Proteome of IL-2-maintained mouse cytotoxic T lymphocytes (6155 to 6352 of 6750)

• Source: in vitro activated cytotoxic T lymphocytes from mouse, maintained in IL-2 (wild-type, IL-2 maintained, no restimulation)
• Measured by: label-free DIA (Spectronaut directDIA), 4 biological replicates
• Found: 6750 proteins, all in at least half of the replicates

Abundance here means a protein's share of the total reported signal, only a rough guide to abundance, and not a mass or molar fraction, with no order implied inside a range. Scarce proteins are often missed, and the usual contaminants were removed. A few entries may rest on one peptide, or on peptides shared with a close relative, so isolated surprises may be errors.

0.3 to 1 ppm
gene name	name
Abcb11	Bile salt export pump
Abcg3	ATP-binding cassette sub-family G member 3
Abhd13	Protein ABHD13
Acp2	Lysosomal acid phosphatase
Akt1s1	Proline-rich AKT1 substrate 1
Alg12	Dol-P-Man:Man(7)GlcNAc(2)-PP-Dol alpha-1,6-mannosyltransferase
Ammecr1l	AMMECR1-like protein
Ap4s1	AP-4 complex subunit sigma-1
Atg16l2	Protein Atg16l2
Azi2	5-azacytidine-induced protein 2
Bad	Bcl2-associated agonist of cell death
Birc2	Baculoviral IAP repeat-containing protein 2
Bnip3l	BCL2/adenovirus E1B 19 kDa protein-interacting protein 3-like
Btg1	Protein BTG1
Caap1	Caspase activity and apoptosis inhibitor 1
Ccp110	Centriolar coiled-coil protein of 110 kDa
Cd1d1	Antigen-presenting glycoprotein CD1d1
Cdh1	Cadherin-1
Cdin1	CDAN1-interacting nuclease 1
Cdk19	Cyclin-dependent kinase 19
Cdkn2aipnl	CDKN2AIP N-terminal-like protein
Cep72	Centrosomal protein of 72 kDa
Cep76	Centrosomal protein of 76 kDa
Chkb	Choline/ethanolamine kinase
Chst12	Carbohydrate sulfotransferase 12
Clcn5	H(+)/Cl(-) exchange transporter 5
Crlf1	Cytokine receptor-like factor 1
Crtap	Cartilage-associated protein
Daglb	Diacylglycerol lipase-beta
Dapp1	Dual adapter for phosphotyrosine and 3-phosphotyrosine and 3-phosphoinositide
Dcaf11	DDB1- and CUL4-associated factor 11
Ddhd2	Triacylglycerol hydrolase DDHD2
Depdc1b	DEP domain-containing protein 1B
Dgkh	Diacylglycerol kinase eta
Dock9	Dedicator of cytokinesis protein 9
Dot1l	Histone-lysine N-methyltransferase, H3 lysine-79 specific
Dusp19	Dual specificity protein phosphatase 19
Dusp6	Dual specificity protein phosphatase 6
Edem1	ER degradation-enhancing alpha-mannosidase-like protein 1
Edrf1	Erythroid differentiation-related factor 1
Eef2kmt	Protein-lysine N-methyltransferase EEF2KMT
Entpd4	Ectonucleoside triphosphate diphosphohydrolase 4
Esrra	Steroid hormone receptor ERR1
Evi2a	Protein EVI2A
Fam118a	Protein FAM118A
Fanca	Fanconi anemia group A protein homolog
Fastkd5	FAST kinase domain-containing protein 5, mitochondrial
Fbh1	F-box DNA helicase 1
Fbxw8	F-box/WD repeat-containing protein 8
Fem1b	Protein fem-1 homolog B
Foxo3	Forkhead box protein O3
Fscn1	Fascin
Fyco1	FYVE and coiled-coil domain-containing protein 1
Gabarapl1	Gamma-aminobutyric acid receptor-associated protein-like 1
Galm	Galactose mutarotase
Gatb	Glutamyl-tRNA(Gln) amidotransferase subunit B, mitochondrial
Gen1	Flap endonuclease GEN homolog 1
Gigyf1	GRB10-interacting GYF protein 1
Gorasp1	Golgi reassembly-stacking protein 1
Gpr141	Probable G-protein coupled receptor 141
Gps2	G protein pathway suppressor 2
Gpx7	Glutathione peroxidase 7
Grpel2	GrpE protein homolog 2, mitochondrial
Gtpbp3	5-taurinomethyluridine-[tRNA] synthase subunit GTPB3, mitochondrial
Guf1	Translation factor Guf1, mitochondrial
Gxylt1	Glucoside xylosyltransferase 1
Gzmf	Granzyme F
Hdhd3	Haloacid dehalogenase-like hydrolase domain-containing protein 3
Hmces	Abasic site processing protein HMCES
Hmgcr	3-hydroxy-3-methylglutaryl-coenzyme A reductase
Hopx	Homeodomain-only protein
Icam2	Intercellular adhesion molecule 2
Il17rc	Interleukin-17 receptor C
Il1rap	Interleukin-1 receptor accessory protein
Ing2	Inhibitor of growth protein 2
Inppl1	Phosphatidylinositol 3,4,5-trisphosphate 5-phosphatase 2
Irf2	Interferon regulatory factor 2
Jade2	E3 ubiquitin-protein ligase Jade-2
Jmjd7	Bifunctional peptidase and (3S)-lysyl hydroxylase Jmjd7
Kansl2	KAT8 regulatory NSL complex subunit 2
Klhl11	Kelch-like protein 11
Klhl6	Kelch-like protein 6
Knl1	Outer kinetochore KNL1 complex subunit KNL1
Kyat1	Kynurenine--oxoglutarate transaminase 1
Lin37	Protein lin-37 homolog
Lrrc8d	Volume-regulated anion channel subunit LRRC8D
Maco1	Macoilin
Map3k2	Mitogen-activated protein kinase kinase kinase 2
Map3k20	Mitogen-activated protein kinase kinase kinase 20
Map3k5	Mitogen-activated protein kinase kinase kinase 5
Marchf6	E3 ubiquitin-protein ligase MARCHF6
Mastl	Serine/threonine-protein kinase greatwall
Matk	Megakaryocyte-associated tyrosine-protein kinase
Mbnl2	Muscleblind-like protein 2
Meak7	MTOR-associated protein MEAK7
Med31	Mediator of RNA polymerase II transcription subunit 31
Mettl9	Protein-L-histidine N-pros-methyltransferase
Mfn1	Mitofusin-1
Mfsd1	Lysosomal dipeptide transporter MFSD1
Mgat4a	Alpha-1,3-mannosyl-glycoprotein 4-beta-N-acetylglucosaminyltransferase A
Mib1	E3 ubiquitin-protein ligase MIB1
Mllt1	Btk-PH-domain binding protein
Mon1b	Vacuolar fusion protein MON1 homolog B
Msantd2	Myb/SANT-like DNA-binding domain-containing protein 2
mt-Nd2	NADH-ubiquinone oxidoreductase chain 2
Mtnd5	NADH-ubiquinone oxidoreductase chain 5
Mtus2	Microtubule-associated tumor suppressor candidate 2 homolog
Myadm	Myeloid-associated differentiation marker
N4bp1	NEDD4-binding protein 1
Ncald	Neurocalcin-delta
Nck2	Cytoplasmic protein NCK2
Ndufab1	Acyl carrier protein, mitochondrial
Nkapd1	NKAP domain containing 1
Nmnat3	Nicotinamide/nicotinic acid mononucleotide adenylyltransferase 3
Nr4a3	Nuclear receptor subfamily 4 group A member 3
Nsun6	tRNA (cytosine(72)-C(5))-methyltransferase NSUN6
Nubpl	Iron-sulfur cluster transfer protein NUBPL
Nudt8	Mitochondrial coenzyme A diphosphatase NUDT8
Ostm1	Osteopetrosis-associated transmembrane protein 1
Oxnad1	Oxidoreductase NAD-binding domain-containing protein 1
Paqr4	Progestin and adipoQ receptor family member 4
Pced1b	PC-esterase domain-containing protein 1B
Pdcd7	Programmed cell death protein 7
Pde7a	High affinity 3',5'-cyclic-AMP phosphodiesterase 7A
Pdf	Peptide deformylase, mitochondrial
Pip5k1c	Phosphatidylinositol 4-phosphate 5-kinase type-1 gamma
Pkmyt1	Membrane-associated tyrosine- and threonine-specific cdc2-inhibitory kinase
Plpp6	Polyisoprenoid diphosphate/phosphate phosphohydrolase PLPP6
Pptc7	Protein phosphatase PTC7 homolog
Prdm2	PR domain zinc finger protein 2
Prkag2	5'-AMP-activated protein kinase subunit gamma-2
Prl7c1	Prolactin-7C1
Prnp	Major prion protein
Ptdss1	Phosphatidylserine synthase 1
Q8BGC1	UPF0489 protein C5orf22 homolog
Rab4a	Ras-related protein Rab-4A
Rbm15b	Putative RNA-binding protein 15B
Rcbtb2	RCC1 and BTB domain-containing protein 2
Rdh12	Retinol dehydrogenase 12
Rimoc1	RAB7A-interacting MON1-CCZ1 complex subunit 1
Rnf145	RING finger protein 145
Rnf220	E3 ubiquitin-protein ligase Rnf220
Rnf5	E3 ubiquitin-protein ligase RNF5
Rpap2	Putative RNA polymerase II subunit B1 CTD phosphatase Rpap2
Secisbp2l	Selenocysteine insertion sequence-binding protein 2-like
Selplg	P-selectin glycoprotein ligand 1
Slc12a7	Solute carrier family 12 member 7
Slc43a3	Equilibrative nucleobase transporter 1
Smim20	Small integral membrane protein 20
Soat2	Sterol O-acyltransferase 2
Socs2	Suppressor of cytokine signaling 2
Srxn1	Sulfiredoxin-1
Sumf1	Formylglycine-generating enzyme
Syngr3	Synaptogyrin-3
Tab2	TGF-beta-activated kinase 1 and MAP3K7-binding protein 2
Tagap1	T-cell activation GTPase-activating protein 1
Tatdn2	TatD DNase domain containing 2
Tbc1d31	TBC1 domain family member 31
Ten1	CST complex subunit TEN1
Tfcp2	Alpha-globin transcription factor CP2
Tfeb	Transcription factor EB
Ticrr	Treslin
Tjp2	Tight junction protein 2
Tktl1	Transketolase-like protein 1
Tmc8	Transmembrane channel-like protein 8
Tmed1	Transmembrane emp24 domain-containing protein 1
Tmem164	Transmembrane protein 164
Tmem167b	Protein kish-B
Tmem186	Transmembrane protein 186
Tmem19	Transmembrane protein 19
Tmem70	Transmembrane protein 70, mitochondrial
Tnk2	Activated CDC42 kinase 1
Tor3a	Torsin-3A
Tpst2	Protein-tyrosine sulfotransferase 2
Trub1	Pseudouridylate synthase TRUB1
Tsc2	Tuberin
Tsc22d2	TSC22 domain family protein 2
Twsg1	Twisted gastrulation protein homolog 1
Tyw5	tRNA wybutosine-synthesizing protein 5
Ulbp1	UL16 binding protein 1
Ung	Uracil-DNA glycosylase
Usp1	Ubiquitin carboxyl-terminal hydrolase 1
Usp30	Ubiquitin carboxyl-terminal hydrolase 30
Vcf1	VCP nuclear cofactor family member 1
Wdr59	GATOR2 complex protein WDR59
Wdr62	WD repeat-containing protein 62
Xbp1	X-box-binding protein 1
Xpa	DNA repair protein complementing XP-A cells homolog
Yif1a	Protein YIF1A
Zbtb14	Zinc finger and BTB domain-containing protein 14
Zcrb1	Zinc finger CCHC-type and RNA-binding motif-containing protein 1
Zfp2/Znf182	Zinc finger protein ZFP2
Zfp36l1	mRNA decay activator protein ZFP36L1
Zfp62	Zinc finger protein 62
Zfp809	Zinc finger protein 809
Zfpm1	Zinc finger protein ZFPM1
Znf24	Zinc finger protein 24
Znf414	Zinc finger protein 414